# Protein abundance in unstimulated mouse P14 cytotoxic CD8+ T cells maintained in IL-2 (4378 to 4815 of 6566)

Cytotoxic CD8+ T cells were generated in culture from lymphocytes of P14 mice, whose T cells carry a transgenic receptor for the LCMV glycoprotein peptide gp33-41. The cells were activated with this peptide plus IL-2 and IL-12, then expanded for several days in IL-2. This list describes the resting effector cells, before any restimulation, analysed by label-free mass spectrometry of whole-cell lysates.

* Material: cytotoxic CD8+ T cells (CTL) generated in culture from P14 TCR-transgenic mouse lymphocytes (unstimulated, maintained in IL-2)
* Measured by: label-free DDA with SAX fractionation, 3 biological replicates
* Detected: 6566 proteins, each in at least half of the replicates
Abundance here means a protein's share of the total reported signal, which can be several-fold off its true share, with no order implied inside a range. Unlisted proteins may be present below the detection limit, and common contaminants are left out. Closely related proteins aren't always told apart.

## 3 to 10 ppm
Aars2; Abcb6; Abhd5; Acad8; Acbd6; Acd; Acox3; Acy1; Acyp1; Adam19; Adap1; Adcy7; Afdn; Agpat4; Agpat5; Ahnak2.
Ak6; Aldh1a3; Alg1; Ankzf1; Antkmt; Ap4e1; Arb2a; Arf3; Arhgap26; Arid5a; Armh3; Ascc2; Ate1; Atg2b; Atr; Atxn1.
Atxn2; Bcl7b; Becn1; Bet1; Bet1l; Birc5; Blm; Bloc1s1; Bltp3b; Brd8; Brd9; Brf1; Bri3bp; C1galt1; C2cd5; Cand2.
Carmil2; Cbll1; Ccdc134; Ccdc167; Ccdc92; Ccdc97; Ccr7; Cd28; Cdc20; Cdc26; Cdc34; Cdc45; Cdk17; Cdk2ap1; Cdk5rap2; Cdk7.
Cdkn2c; Cep43; Cep85; Cfap36; Cgas; Chchd1; Chmp6; Chtop; Cic; Ckap2; Ckap2l; Clasrp; Clcn3; Clptm1l; Cmc2; Cnot6l.
Cog7; Commd6; Coq3; Coq5; Cox7a2l; Cpped1; Cradd; Ctla2b; Cuedc2; Cul4a; Cxxc1; Cyb5r4; Cyba; Dcaf5; Dctpp1; Dcun1d5.
Derl1; Dgke; Dhx58; Diaph2; Dis3l; Dmxl1; Dnajc24; Dock9; Dop1b; Dpm3; DSCC1; Dst; Dusp12; Dym; Edem3; Egln1.
Ei24; Eif2ak3; Elovl1; Elovl5; Elp5; Elp6; Emc10; Engase; Ep400; Eral1; Ercc1; Ergic2; Ergic3; Ero1b; Espn; Ezh1.
Fah; Fam111a; Fam20a; Fam76a; Fbxl18; Fbxo28; Fbxo30; Fbxo4; Fbxw11; Fcf1; Fcho2; Fdft1; Fdx1; Fmc1; Foxo1; Gabarap.
Gabpb1; Galnt12; Gcdh; Gcfc2; Gfer; Ggps1; Glul; Gmeb1; Gnpat; Gnptg; Gon7; Gpatch11; Gpatch4; Gpbp1; Gtf2h2; Gtf2h3.
Gtf3c2; Guf1; Hagh; Hars2; Haus7; Haus8; Hdhd5; Heatr5a; Hectd4; Hemk2; Hltf; Hscb; Hspa1a/Hspa1b; Iba57; Ino80; Ints15.
Irag2; Irf9; Iscu; Kansl1; Katnb1; Kdm5a; Klhl25; Klrk1; Knstrn; Krit1; Kti12; Larp1b; Lclat1; Ldb1; Lemd2; Leng8.
Letmd1; Lgalsl; Lias; Lilrb4a; Lpcat1; Lpin1; Lsm11; Man1a1; Man2a2; Manba; Mapre2; Mark3; Mboat7; Mcat; Mcf2l; Med27.
Med28; Med29; Med8; Mettl2; Mettl23; Mib1; Mien1; Mindy1; Mindy3; Mis12; Mkrn2; Mmgt2; Mmtag2; Mob3a; Mpi; Mprip.
Mrpl17; Mrpl43; Mrpl45; Mrpl54; Mrps6; Mrrf; Ms4a6b; Msmo1; Mtch1; Mthfsd; Mtmr2; Mtnd5; Mtr; Myh4; Mzt1; Naga.
Napsa; Ndc80; Ndufaf4; Nek1; Nenf; Neu1; Nhlrc3; Noa1; Nol12; Nom1; Nrbf2; Nsmce1; Nsmce2; Nt5dc3; Nubpl; Nucb2.
Nudt4/Nudt11/Nudt10; Oard1; Odc1; Otud7b; Otulin; Ovca2; T-cell receptor beta chain V region C5 (P04213); Overexpressed in colon carcinoma 1 protein homolog (P0C913); P2ry14; Paxip1; Paxx; Pcbd2; Pclaf; Pcyox1; Pcyox1l; Pdp1.
Pdp2; Pdpr; Peak1; Peds1; Pex11b; Pex5; Pgpep1; Phf10; Pi4kb; Pik3c2a; Pimreg; Pisd; Plcl2; Plekha5; Plekhf2; Plscr1.
Pnkd; Pnpla6; Polr3c; Polr3f; Ppp2r2d; Prorsd1; Ptprj; Pus3; Pus7l; UPF0488 protein C8orf33 homolog (Q3U6N9); Ashwin (Q922M7); R3hcc1l; Rab19; Rab22a; Rab27b; Rab37.
Rabac1; Rabl6; Rad54l2; Ralgapa1; Ranbp10; Raph1; Rbks; Rbmx2; Reep4; Retreg3; Rfx7; Rgs19; Rhot1; Rilpl2; Rinl; Rint1.
Rnf14; Rnf181; Rps19bp1; Rptor; Rraga/Rragb; Rsrp1; Rufy1; Runx1; Sap130; Scd2/Scd3; Scnm1; Sdf2; Sdhc; Secisbp2l; Selenoi; Senp6.
Senp7; Serf2/Serf1; Serhl; Sgf29; Sh2d5; Shq1; Sigmar1; Slain1; Smarca2; Snx18; Sp3; Spart; Spdl1; Specc1; Spryd3; Srgn.
Ssbp4; Stap1; Stk16; Stx17; Suds3; Supt4h1b/Supt4h1a; Syne1; Sypl1; Tab2; Taf7; Taok1; Tbc1d13; Tbpl1; Tdg; Tdp2; Tfb1m.
Timm10b; Timm22; Tlk2; Tm9sf1; Tmco6; Tmem11; Tmem128; Tmem33; Tmem59; Tmem87a; Tmem9b; Tnip2; Tnrc6a; Tns1; Tor1a; Tor1aip2.
Tor1b; Tp53; Tpp1; Tpst2; Trabd; Trappc10; Trappc4; Trappc6a; Trdmt1; Trim27; Trim34a; Trim37; Trim65; Trip10; Tsr3; Ttc9c.
Tubal3; Tysnd1; Ubash3b; Ube2a; Ube2f; Ube2g2; Ube2t; Ube3c; Ubfd1; Ubl3; Uckl1; Uhrf2; Ulk3; Unc93b1; Upf3b; Usf1.
Usp30; Vps37b; Vps41; Vps72; Vsir; Wdfy1; Wdr45; Wdr53; Wdr81; Wdr91; Wdtc1; Xaf1; Yeats4; Yipf5; Yju2; Zcchc10.
Zcchc9; Zdhhc5; Zeb1; Znf281; Znf706; Znhit6.